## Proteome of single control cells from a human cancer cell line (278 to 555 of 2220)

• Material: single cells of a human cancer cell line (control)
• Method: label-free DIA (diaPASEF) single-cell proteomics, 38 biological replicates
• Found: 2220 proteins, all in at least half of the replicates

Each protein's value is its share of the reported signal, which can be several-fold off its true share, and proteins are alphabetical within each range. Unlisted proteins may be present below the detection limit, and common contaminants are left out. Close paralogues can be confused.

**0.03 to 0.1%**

| gene | accession | protein |
| --- | --- | --- |
| AARS1 | P49588 | Alanine--tRNA ligase, cytoplasmic |
| ABCF1 | Q8NE71 | ATP-binding cassette sub-family F member 1 |
| ACLY | P53396 | ATP-citrate synthase |
| ACOT7 | O00154 | Cytosolic acyl coenzyme A thioester hydrolase |
| ACP1 | P24666 | Low molecular weight phosphotyrosine protein phosphatase |
| AHCY | P23526 | Adenosylhomocysteinase |
| AK1 | P00568 | Adenylate kinase isoenzyme 1 |
| AK2 | P54819 | Adenylate kinase 2, mitochondrial |
| ALDH18A1 | P54886 | Delta-1-pyrroline-5-carboxylate synthase |
| ALYREF | Q86V81 | THO complex subunit 4 |
| ANP32A | P39687 | Acidic leucine-rich nuclear phosphoprotein 32 family member A |
| ANXA1 | P04083 | Annexin A1 |
| APRT | P07741 | Adenine phosphoribosyltransferase |
| ARCN1 | P48444 | Coatomer subunit delta |
| ARG1 | P05089 | Arginase-1 |
| ARHGDIA | P52565 | Rho GDP-dissociation inhibitor 1 |
| ARL1 | P40616 | ADP-ribosylation factor-like protein 1 |
| ARPC1B | O15143 | Actin-related protein 2/3 complex subunit 1B |
| ARPC3 | O15145 | Actin-related protein 2/3 complex subunit 3 |
| ARPC5 | O15511 | Actin-related protein 2/3 complex subunit 5 |
| ATIC | P31939 | Bifunctional purine biosynthesis protein ATIC |
| ATP1A1 | P05023 | Sodium/potassium-transporting ATPase subunit alpha-1 |
| ATP5PO | P48047 | ATP synthase peripheral stalk subunit OSCP, mitochondrial |
| ATP6V1C1 | P21283 | V-type proton ATPase subunit C 1 |
| ATXN2L | Q8WWM7 | Ataxin-2-like protein |
| AZGP1 | P25311 | Zinc-alpha-2-glycoprotein |
| BAG6 | P46379 | Large proline-rich protein BAG6 |
| BAZ1A | Q9NRL2 | Bromodomain adjacent to zinc finger domain protein 1A |
| BTF3 | P20290 | Transcription factor BTF3 |
| CAD | P27708 | Multifunctional protein CAD |
| CALM1/CALM2/CALM3 | P0DP23 | Calmodulin-1 |
| CAND1 | Q86VP6 | Cullin-associated NEDD8-dissociated protein 1 |
| CANX | P27824 | Calnexin |
| CBX3 | Q13185 | Chromobox protein homolog 3 |
| CCDC6 | Q16204 | Coiled-coil domain-containing protein 6 |
| CDC37 | Q16543 | Hsp90 co-chaperone Cdc37 |
| CLTC | Q00610 | Clathrin heavy chain 1 |
| CMPK1 | P30085 | UMP-CMP kinase |
| CNDP2 | Q96KP4 | Cytosolic non-specific dipeptidase |
| CNN2 | Q99439 | Calponin-2 |
| COPA | P53621 | Coatomer subunit alpha |
| COPB1 | P53618 | Coatomer subunit beta |
| COPB2 | P35606 | Coatomer subunit beta' |
| COX4I1 | P13073 | Cytochrome c oxidase subunit 4 isoform 1, mitochondrial |
| CPNE3 | O75131 | Copine-3 |
| CPSF6 | Q16630 | Cleavage and polyadenylation specificity factor subunit 6 |
| CS | O75390 | Citrate synthase, mitochondrial |
| CSK | P41240 | Tyrosine-protein kinase CSK |
| CTBP2 | P56545 | C-terminal-binding protein 2 |
| CUL1 | Q13616 | Cullin-1 |
| DAD1 | P61803 | Dolichyl-diphosphooligosaccharide--protein glycosyltransferase subunit DAD1 |
| DARS1 | P14868 | Aspartate--tRNA ligase, cytoplasmic |
| DDB1 | Q16531 | DNA damage-binding protein 1 |
| DDX19A | Q9NUU7 | ATP-dependent RNA helicase DDX19A |
| DDX21 | Q9NR30 | Nucleolar RNA helicase 2 |
| DDX42 | Q86XP3 | ATP-dependent RNA helicase DDX42 |
| DDX46 | Q7L014 | Probable ATP-dependent RNA helicase DDX46 |
| DDX6 | P26196 | Probable ATP-dependent RNA helicase DDX6 |
| DEK | P35659 | Protein DEK |
| DENR | O43583 | Density-regulated protein |
| DLST | P36957 | Dihydrolipoyllysine-residue succinyltransferase component of 2-oxoglutarate dehydrogenase complex, mitochondrial |
| DNAJA1 | P31689 | DnaJ homolog subfamily A member 1 |
| DNAJA2 | O60884 | DnaJ homolog subfamily A member 2 |
| DNM1L | O00429 | Dynamin-1-like protein |
| DNM2 | P50570 | Dynamin-2 |
| DPYSL2 | Q16555 | Dihydropyrimidinase-related protein 2 |
| DSTN | P60981 | Destrin |
| DYNC1H1 | Q14204 | Cytoplasmic dynein 1 heavy chain 1 |
| EHD1 | Q9H4M9 | EH domain-containing protein 1 |
| EIF1 | P41567 | Eukaryotic translation initiation factor 1 |
| EIF2S3 | P41091 | Eukaryotic translation initiation factor 2 subunit 3 |
| EIF3A | Q14152 | Eukaryotic translation initiation factor 3 subunit A |
| EIF3E | P60228 | Eukaryotic translation initiation factor 3 subunit E |
| EIF3J | O75822 | Eukaryotic translation initiation factor 3 subunit J |
| EIF3K | Q9UBQ5 | Eukaryotic translation initiation factor 3 subunit K |
| EIF3L | Q9Y262 | Eukaryotic translation initiation factor 3 subunit L |
| EIF4A3 | P38919 | Eukaryotic initiation factor 4A-III |
| EIF4E | P06730 | Eukaryotic translation initiation factor 4E |
| EIF4G1 | Q04637 | Eukaryotic translation initiation factor 4 gamma 1 |
| EIF4G2 | P78344 | Eukaryotic translation initiation factor 4 gamma 2 |
| EIF5B | O60841 | Eukaryotic translation initiation factor 5B |
| EIF6 | P56537 | Eukaryotic translation initiation factor 6 |
| ENO3 | P13929 | Beta-enolase |
| ETF1 | P62495 | Eukaryotic peptide chain release factor subunit 1 |
| EWSR1 | Q01844 | RNA-binding protein EWS |
| EXOSC10 | Q01780 | Exosome complex component 10 |
| FKBP4 | Q02790 | Peptidyl-prolyl cis-trans isomerase FKBP4 |
| FLNB | O75369 | Filamin-B |
| FUBP3 | Q96I24 | Far upstream element-binding protein 3 |
| G3BP1 | Q13283 | Ras GTPase-activating protein-binding protein 1 |
| GANAB | Q14697 | Neutral alpha-glucosidase AB |
| GARS1 | P41250 | Glycine--tRNA ligase |
| GART | P22102 | Trifunctional purine biosynthetic protein adenosine-3 |
| GCN1 | Q92616 | Stalled ribosome sensor GCN1 |
| GDI2 | P50395 | Rab GDP dissociation inhibitor beta |
| GMPS | P49915 | GMP synthase [glutamine-hydrolyzing] |
| GNAI2 | P04899 | Guanine nucleotide-binding protein G(i) subunit alpha-2 |
| GNB2 | P62879 | Guanine nucleotide-binding protein G(I)/G(S)/G(T) subunit beta-2 |
| GNL1 | P36915 | Guanine nucleotide-binding protein-like 1 |
| GRPEL1 | Q9HAV7 | GrpE protein homolog 1, mitochondrial |
| GSTO1 | P78417 | Glutathione S-transferase omega-1 |
| H1-0 | P07305 | Histone H1.0 |
| H1-2 | P16403 | Histone H1.2 |
| H1-5 | P16401 | Histone H1.5 |
| HDAC1 | Q13547 | Histone deacetylase 1 |
| HINT1 | P49773 | Adenosine 5'-monophosphoramidase HINT1 |
| HNRNPA1 | P09651 | Heterogeneous nuclear ribonucleoprotein A1 |
| HNRNPF | P52597 | Heterogeneous nuclear ribonucleoprotein F |
| HNRNPH1 | P31943 | Heterogeneous nuclear ribonucleoprotein H |
| HNRNPH3 | P31942 | Heterogeneous nuclear ribonucleoprotein H3 |
| HNRNPL | P14866 | Heterogeneous nuclear ribonucleoprotein L |
| HNRNPM | P52272 | Heterogeneous nuclear ribonucleoprotein M |
| HSPA6 | P17066 | Heat shock 70 kDa protein 6 |
| HSPB1 | P04792 | Heat shock protein beta-1 |
| HSPE1 | P61604 | 10 kDa heat shock protein, mitochondrial |
| IARS1 | P41252 | Isoleucine--tRNA ligase, cytoplasmic |
| ILF2 | Q12905 | Interleukin enhancer-binding factor 2 |
| ILF3 | Q12906 | Interleukin enhancer-binding factor 3 |
| IMPDH1 | P20839 | Inosine-5'-monophosphate dehydrogenase 1 |
| IQGAP1 | P46940 | Ras GTPase-activating-like protein IQGAP1 |
| JUP | P14923 | Junction plakoglobin |
| KARS1 | Q15046 | Lysine--tRNA ligase |
| KIF5B | P33176 | Kinesin-1 heavy chain |
| KRT18 | P05783 | Keratin, type I cytoskeletal 18 |
| KRT7 | P08729 | Keratin, type II cytoskeletal 7 |
| LARS1 | Q9P2J5 | Leucine--tRNA ligase, cytoplasmic |
| LGALS1 | P09382 | Galectin-1 |
| LMNA | P02545 | Prelamin-A/C |
| LRPPRC | P42704 | Leucine-rich PPR motif-containing protein, mitochondrial |
| LSM6 | P62312 | U6 snRNA-associated Sm-like protein LSm6 |
| LUC7L2 | Q9Y383 | Putative RNA-binding protein Luc7-like 2 |
| LYZ | P61626 | Lysozyme C |
| MACROH2A1 | O75367 | Core histone macro-H2A.1 |
| MAGOHB | Q96A72 | Protein mago nashi homolog 2 |
| MAP1LC3B2/MAP1LC3B | A6NCE7 | Microtubule-associated protein 1 light chain 3 beta 2 |
| MAP2K1 | Q02750 | Dual specificity mitogen-activated protein kinase kinase 1 |
| MAT2A | P31153 | S-adenosylmethionine synthase isoform type-2 |
| MCM4 | P33991 | DNA replication licensing factor MCM4 |
| MCM6 | Q14566 | DNA replication licensing factor MCM6 |
| MDH1 | P40925 | Malate dehydrogenase, cytoplasmic |
| MDH2 | P40926 | Malate dehydrogenase, mitochondrial |
| MRTO4 | Q9UKD2 | mRNA turnover protein 4 homolog |
| MTHFD1 | P11586 | C-1-tetrahydrofolate synthase, cytoplasmic |
| MYL6B | P14649 | Myosin light chain 6B |
| NAA10 | P41227 | N-alpha-acetyltransferase 10 |
| NAA15 | Q9BXJ9 | N-alpha-acetyltransferase 15, NatA auxiliary subunit |
| NAA25 | Q14CX7 | N-alpha-acetyltransferase 25, NatB auxiliary subunit |
| NAA50 | Q9GZZ1 | N-alpha-acetyltransferase 50 |
| NARS1 | O43776 | Asparagine--tRNA ligase, cytoplasmic |
| NHERF1 | O14745 | Na(+)/H(+) exchange regulatory cofactor NHE-RF1 |
| NIBAN2 | Q96TA1 | Protein Niban 2 |
| NONO | Q15233 | Non-POU domain-containing octamer-binding protein |
| NOP58 | Q9Y2X3 | Nucleolar protein 58 |
| NUDCD1 | Q96RS6 | NudC domain-containing protein 1 |
| PACSIN2 | Q9UNF0 | Protein kinase C and casein kinase substrate in neurons protein 2 |
| PAK1 | Q13153 | Serine/threonine-protein kinase PAK 1 |
| PAK2 | Q13177 | Serine/threonine-protein kinase PAK 2 |
| PCNA | P12004 | Proliferating cell nuclear antigen |
| PDCD10 | Q9BUL8 | Programmed cell death protein 10 |
| PDCD6IP | Q8WUM4 | Programmed cell death 6-interacting protein |
| PDS5A | Q29RF7 | Sister chromatid cohesion protein PDS5 homolog A |
| PEBP1 | P30086 | Phosphatidylethanolamine-binding protein 1 |
| PFKP | Q01813 | ATP-dependent 6-phosphofructokinase, platelet type |
| PGD | P52209 | 6-phosphogluconate dehydrogenase, decarboxylating |
| PGK1 | P00558 | Phosphoglycerate kinase 1 |
| PHB2 | Q99623 | Prohibitin-2 |
| PLEC | Q15149 | Plectin |
| PLPBP | O94903 | Pyridoxal phosphate homeostasis protein |
| PLS3 | P13797 | Plastin-3 |
| PPP1CA | P62136 | Serine/threonine-protein phosphatase PP1-alpha catalytic subunit |
| PPP2R1A | P30153 | Serine/threonine-protein phosphatase 2A 65 kDa regulatory subunit A alpha isoform |
| PRMT1 | Q99873 | Protein arginine N-methyltransferase 1 |
| PRPF19 | Q9UMS4 | Pre-mRNA-processing factor 19 |
| PRPS1 | P60891 | Ribose-phosphate pyrophosphokinase 1 |
| PSMA1 | P25786 | Proteasome subunit alpha type-1 |
| PSMA5 | P28066 | Proteasome subunit alpha type-5 |
| PSMA7 | O14818 | Proteasome subunit alpha type-7 |
| PSMB1 | P20618 | Proteasome subunit beta type-1 |
| PSMB2 | P49721 | Proteasome subunit beta type-2 |
| PSMB6 | P28072 | Proteasome subunit beta type-6 |
| PSMB7 | Q99436 | Proteasome subunit beta type-7 |
| PSMC1 | P62191 | 26S proteasome regulatory subunit 4 |
| PSMC2 | P35998 | 26S proteasome regulatory subunit 7 |
| PSMC5 | P62195 | 26S proteasome regulatory subunit 8 |
| PSMD11 | O00231 | 26S proteasome non-ATPase regulatory subunit 11 |
| PSMD12 | O00232 | 26S proteasome non-ATPase regulatory subunit 12 |
| PSMD13 | Q9UNM6 | 26S proteasome non-ATPase regulatory subunit 13 |
| PSMD14 | O00487 | 26S proteasome non-ATPase regulatory subunit 14 |
| PSMD3 | O43242 | 26S proteasome non-ATPase regulatory subunit 3 |
| PSMD5 | Q16401 | 26S proteasome non-ATPase regulatory subunit 5 |
| PSME3 | P61289 | Proteasome activator complex subunit 3 |
| PUF60 | Q9UHX1 | Poly(U)-binding-splicing factor PUF60 |
| PURB | Q96QR8 | Transcriptional regulator protein Pur-beta |
| RAB1A | P62820 | Ras-related protein Rab-1A |
| RAB5C | P51148 | Ras-related protein Rab-5C |
| RAB7A | P51149 | Ras-related protein Rab-7a |
| RAC1 | P63000 | Ras-related C3 botulinum toxin substrate 1 |
| RANBP1 | P43487 | Ran-specific GTPase-activating protein |
| RARS1 | P54136 | Arginine--tRNA ligase, cytoplasmic |
| RBM39 | Q14498 | RNA-binding protein 39 |
| RBMX | P38159 | RNA-binding motif protein, X chromosome |
| RBPMS | Q93062 | RNA-binding protein with multiple splicing |
| RCC1 | P18754 | Regulator of chromosome condensation |
| RHEB | Q15382 | GTP-binding protein Rheb |
| RPL10 | P27635 | Large ribosomal subunit protein uL16 |
| RPL13A | P40429 | Large ribosomal subunit protein uL13 |
| RPL18 | Q07020 | Large ribosomal subunit protein eL18 |
| RPL21 | P46778 | Large ribosomal subunit protein eL21 |
| RPL22L1 | Q6P5R6 | Ribosomal protein eL22-like |
| RPL29 | P47914 | Large ribosomal subunit protein eL29 |
| RPL32 | P62910 | Large ribosomal subunit protein eL32 |
| RPN2 | P04844 | Dolichyl-diphosphooligosaccharide--protein glycosyltransferase subunit 2 |
| RPS15 | P62841 | Small ribosomal subunit protein uS19 |
| RPS27 | P42677 | Small ribosomal subunit protein eS27 |
| RPS27L | Q71UM5 | Ribosomal protein eS27-like |
| RPS29 | P62273 | Small ribosomal subunit protein uS14 |
| RTCB | Q9Y3I0 | RNA-splicing ligase RtcB homolog |
| RTF1 | Q92541 | RNA polymerase-associated protein RTF1 homolog |
| RTN4 | Q9NQC3 | Reticulon-4 |
| RUVBL1 | Q9Y265 | RuvB-like 1 |
| S100A11 | P31949 | Protein S100-A11 |
| S100A8 | P05109 | Protein S100-A8 |
| SAAL1 | Q96ER3 | Protein SAAL1 |
| SAR1B | Q9Y6B6 | Small COPII coat GTPase SAR1B |
| SARNP | P82979 | SAP domain-containing ribonucleoprotein |
| SEPTIN11 | Q9NVA2 | Septin-11 |
| SERPINH1 | P50454 | Serpin H1 |
| SF3B2 | Q13435 | Splicing factor 3B subunit 2 |
| SFPQ | P23246 | Splicing factor, proline- and glutamine-rich |
| SH3GL1 | Q99961 | Endophilin-A2 |
| SHMT2 | P34897 | Serine hydroxymethyltransferase, mitochondrial |
| SLC25A3 | Q00325 | Solute carrier family 25 member 3 |
| SNRNP70 | P08621 | U1 small nuclear ribonucleoprotein 70 kDa |
| SNRPA | P09012 | U1 small nuclear ribonucleoprotein A |
| SNRPA1 | P09661 | U2 small nuclear ribonucleoprotein A' |
| SNRPE | P62304 | Small nuclear ribonucleoprotein E |
| SNRPGP15/SNRPG | A8MWD9 | Putative small nuclear ribonucleoprotein G-like protein 15 |
| SNU13 | P55769 | NHP2-like protein 1 |
| SRP68 | Q9UHB9 | Signal recognition particle subunit SRP68 |
| SRSF10 | O75494 | Serine/arginine-rich splicing factor 10 |
| SRSF5 | Q13243 | Serine/arginine-rich splicing factor 5 |
| SRSF9 | Q13242 | Serine/arginine-rich splicing factor 9 |
| STMN1 | P16949 | Stathmin |
| STUB1 | Q9UNE7 | E3 ubiquitin-protein ligase CHIP |
| SURF4 | O15260 | Surfeit locus protein 4 |
| TAF15 | Q92804 | TATA-binding protein-associated factor 2N |
| TARS3 | A2RTX5 | Threonine--tRNA ligase 2, cytoplasmic |
| TFG | Q92734 | Protein TFG |
| TLN1 | Q9Y490 | Talin-1 |
| TOP1MT | Q969P6 | DNA topoisomerase I, mitochondrial |
| TPD52L2 | O43399 | Tumor protein D54 |
| TPI1 | P60174 | Triosephosphate isomerase |
| TPM4 | P67936 | Tropomyosin alpha-4 chain |
| TPR | P12270 | Nucleoprotein TPR |
| TRA2A | Q13595 | Transformer-2 protein homolog alpha |
| TRIM28 | Q13263 | Transcription intermediary factor 1-beta |
| TRNT1 | Q96Q11 | CCA tRNA nucleotidyltransferase 1, mitochondrial |
| TWF1 | Q12792 | Twinfilin-1 |
| UAP1 | Q16222 | UDP-N-acetylhexosamine pyrophosphorylase |
| UBA1 | P22314 | Ubiquitin-like modifier-activating enzyme 1 |
| UBE2L3 | P68036 | Ubiquitin-conjugating enzyme E2 L3 |
| UBE2M | P61081 | NEDD8-conjugating enzyme Ubc12 |
| UBE2S | Q16763 | Ubiquitin-conjugating enzyme E2 S |
| UBE2V1 | Q13404 | Ubiquitin-conjugating enzyme E2 variant 1 |
| UFD1 | Q92890 | Ubiquitin recognition factor in ER-associated degradation protein 1 |
| UPF1 | Q92900 | Regulator of nonsense transcripts 1 |
| VAT1 | Q99536 | Synaptic vesicle membrane protein VAT-1 homolog |
| VDAC2 | P45880 | Non-selective voltage-gated ion channel VDAC2 |
| VPS4A | Q9UN37 | Vacuolar protein sorting-associated protein 4A |
| WASL | O00401 | Actin nucleation-promoting factor WASL |
| WDR1 | O75083 | WD repeat-containing protein 1 |
| XRCC5 | P13010 | X-ray repair cross-complementing protein 5 |
| XRCC6 | P12956 | X-ray repair cross-complementing protein 6 |
| YWHAG | P61981 | 14-3-3 protein gamma |
| YWHAZ | P63104 | 14-3-3 protein zeta/delta |
| ZNF207 | O43670 | BUB3-interacting and GLEBS motif-containing protein ZNF207 |
| ZRANB2 | O95218 | Zinc finger Ran-binding domain-containing protein 2 |
| ZYX | Q15942 | Zyxin |